**Sus scrofa XP_020951657.1 adenylyl cyclase-associated protein 1 isoform X1**

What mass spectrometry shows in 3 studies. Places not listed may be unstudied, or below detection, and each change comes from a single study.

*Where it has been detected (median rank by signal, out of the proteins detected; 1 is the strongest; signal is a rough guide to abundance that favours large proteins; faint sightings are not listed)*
* muscle satellite cells | #110 of 2700 (1 study)
* heart | #410 of 1700 (1 study)
* skeletal muscle | #440 of 1800 (2 studies)

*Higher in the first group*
* skeletal muscle of domestic pigs; DMD exon 52 deletion vs wild type, younger than 1 week: 2.5× (n=4)